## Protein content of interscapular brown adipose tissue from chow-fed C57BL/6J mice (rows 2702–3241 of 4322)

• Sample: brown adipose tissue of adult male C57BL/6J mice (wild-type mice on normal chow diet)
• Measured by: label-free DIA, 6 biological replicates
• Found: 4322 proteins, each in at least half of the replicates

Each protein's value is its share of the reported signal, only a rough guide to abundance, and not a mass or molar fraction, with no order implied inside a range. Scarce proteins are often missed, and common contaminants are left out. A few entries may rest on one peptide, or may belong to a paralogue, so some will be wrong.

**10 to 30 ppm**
Abcc1; Abcc4; Abcf2; Abcg2; Abhd4; Acap2; Acox3; Acy1; Adam10; Adam17; Adck1; Adcy3; Adcy6; Adissp; Adpgk; Adrm1; Aga; Akr1b7; Alox5ap; Ampd2; Amy1; Ankmy2; Ankrd17; Ankrd44; Ano6.
Anxa8; Ap1m1; Ap3d1; Apoc3; Arfgef2; Arhgap18; Arhgef7; Arih1; Armt1; Arpc1a; Arrb1; Arxes1/Arxes2; Ass1; Atg16l1; Atp13a1; Atp1b2; Atp2a3; Atxn2l; B3glct; Babam1; Bad; Bax; Bcap29; Bche; Bloc1s4.
Cacnb1; Cand2; Caskin2; Casp7; Casp8; Cavin4; Ccdc47; Ccdc50; Ccdc91; Ccdc93; Cd14; Cd44; Cd5l; Cdc16; Cdc23; Cdk16; Cdk5rap3; Cdkn1b; Chchd5; Cherp; Chmp2a; Ciao2a; Ciao3; Cidea; Ckap4.
Ckap5; Clip1; Clpp; Cmc2; Cnot1; Cnpy3; Coa6; Cobll1; Col12a1; Col4a3; Commd9; Coq8b; Cox15; Cps1; Cpsf3; Cpt1a; Creg1; Crocc2; Csk; Cstf1; Cstf2; Ctbp2; Ctsa; Cul4b; Cybc1.
Cyp20a1; Cyp4v2; D3Ertd751e; Dab2; Dab2ip; Dbn1; Dcps; Ddrgk1; Ddx19a; Ddx42; Dffa; Dhx30; Diaph2; Dkc1; Dnaja4; Dnajb1; Dnajb12; Dnajc4; Dock1; Dst; Dus3l; Dync2i1; Dynlt3; Ebf3; Ebp.
Edc4; Eepd1; Egln1; Ehbp1l1; Eif4g3; Eipr1; Eml1; Eml3; Eml5; Eng; Enoph1; Epdr1; Epn2; Ergic3; Ewsr1; Exoc1; Exoc2; Exoc5; Exoc8; Fam13a; Fbln5; Fbxl20; Fbxo22; Fcer1g; Fcho2.
Fermt3; Fhip2a; Fhod1; Fkbp10; Fkbp7; Fmnl1; Gak; Galc; Galk2; Gcat; Gfod1; Gga1; Ggps1; Glyr1; Gmpr2; Gnb4; Gnb5; Gnl1; Gnpat; Gnpda2; Golga2; Gosr2; Gpld1; Grb2; Grk2.
Grn; Gsdmd; Gstm4; Gstt3; Gtpbp4; Gucy1b1; Guk1; Hdac6; Hdgfl3; Hectd1; Hexa; Hgs; Hip1; Hmbs; Hmgb2; Hmgn5; Hnrnpll; Hycc2; Icam5; Ifi204; Ifi35; Ifit3; Ifngr1; Igkv5-48; Ik.
Ikbip; Il1rap; Ilvbl; Impdh2; Inppl1; Isyna1; Itga5; Itgav; Itpr3; Itsn1; Jam2; Khdrbs3; Kif13a; Kif1b; Kpna1; Kpna4; Ktn1; L1cam; Lage3; Larp4; Lgalsl; Lgmn; Lhpp; Lias; Lifr.
Limch1; Lmod3; Lsm7; Ltbp4; Luzp1; Lzic; Macroh2a2; Magoh; Man2a2; Map1a; Map1b; Map1lc3b; Map4k4/Mink1; Map6; Mark2; Mavs; Mbnl2; Mdp1; Metap1; Mfap4; Mia3; Micos10; Micu1; Mindy2; Mios.
Mkrn2; Mlf2; Mmrn2; Mpp2; Mpv17; Mrm2; Mrpl20; Mrpl32; Mrpl34; Mrps18c; Mrs2; Mtmr1; Mtpap; Mtrex; Mul1; Mybpc3; Mybph; Myef2; Myo3b; Naa10; Naa25; Nadk; Nat2; Ncam1; Nck1.
Nek9; Nenf; Nexn; Nherf1; Nisch; Nkiras2; Nlrc4; Nmi; Nmral1; Nnmt; Nono; Nop56; Nr3c1; Nrbp2; Nrip2; Nrm; Nrp2; Nsdhl; Nsun4; Nt5c3a; Ntrk3; Nucb2; Nudt16l1; Nup155; Nup35.
Nup62; Nup98; Oga; Optn; Osbpl2; Oxsm; Ig heavy chain V region AC38 205.12 (P06330); Pabpn1; Pacs1; Papss2; Paxx; Pcmtd1; Pcna; Pcnp; Pdcd4; Pdcl3; Pde12; Pde2a; Pde6d; Pde8a; Pdia5; Pelo; Pet100; Pex11a; Pex14.
Pex16; Pggt1b; Pglyrp2; Pgm5; Phlda3; Phyhd1; Pigo; Pigs; Pigu; Pip4k2b; Pklr; Plod1; Plod3; Plpp1; Plrg1; Pltp; Pnkp; Podxl; Polr2b; Polr2h; Popdc3; Ppat; Ppfibp1; Ppie; Ppm1b.
Ppp4r2; Ppt1; Praf2; Prkcq; Prorsd1; Prpf31; Prpf6; Prrc1; Prrc2c; Psme3; Psmf1; Ptbp2; Ptcd1; Ptdss2; Ptpra; Ptprg; Ptrh2; Pum1; Pus1; Uncharacterized protein C15orf61 homolog (Q0VG49); Uncharacterized protein FLJ45252 homolog (Q6PIU9); Rab13; Rab3b; Rab4b; Rae1.
Ranbp3; Rbm10; Rbm25; Rbm8a; Rbms2; Rbpms2; Rcn1; Rcsd1; Reep6; Ripor1; Rmc1; Rnaset2a/Rnaset2b; Rnf123; Rnf126; Rnmt; RO60; Rp2; Rpa2; Rpia; Rpl19; Rptor; RtcA; RTRAF; Sars2; Sart3.
Sbspon; Scamp4; Scarb2; Sdcbp; Sdf2; Sdhaf3; Sec14l4; Sec16a; Sec23b; Sec24a; Sec63; Selenot; Sema6c; Sepsecs; Serac1; Serinc1; Setd7; Sf1; Sf3a1; Sf3a2; Sgca; Sgcg; Sgpl1; Sh3gl1; Shtn1.
Sidt2; Sik3; Sirt5; Skic8; Slc25a31; Slc27a4; Slc2a1; Slc2a4; Slc43a1; Slk; Slmap; Smad2; Smap2; Smpd1; Smtnl2; Smyd1; Snx18; Sparcl1; Spryd7; Srgap2; Srprb; Srsf5; Stac3; Stbd1; Stk3.
Strn4; Stx18; Stx5; Supt16h; Supt5h; Susd2; Synpo; Tab1; Tamm41; Tango2; Tap1; Tars3; Tatdn1; Tbc1d15; Tbc1d22a; Tbc1d9b; Tbcd; Tbl1x; Tcerg1; Tcf25; Thoc1; Thoc6; Thumpd1; Thyn1; Tjp2.
Tkfc; Tlcd1; Tma7; Tmc4; Tmem167a; Tmem230; Tmem245; Tmod1; Tmtc3; Tmub1; Tmx4; Tnks; Tomm34; Top2b; Tpmt; Tpsb2; Trappc2l; Trim32; Trit1; Trmt5; Tsn; Tsnax; Tspan8; Tstd3; Ttc19.
Ttc7b; Tubb4a; Twf2; Txnip; Uba5; Ubac1; Ube2o; Ube2z; Ube4a; Ubl4a; Ubtf; Ubxn4; Ugdh; Uqcc5; Usp15; Usp19; Usp24; Usp47; Usp8; Vamp3; Vasp; Vbp1; Vcan; Vmp1; Vps11.
Vps35l; Vps45; Vps4b; Vps51; Vwa1; Vwf; Wnk1; Wwox; Xpot; Yif1b; Yipf4; Zfand6; Zmpste24; Znf207; Zyx.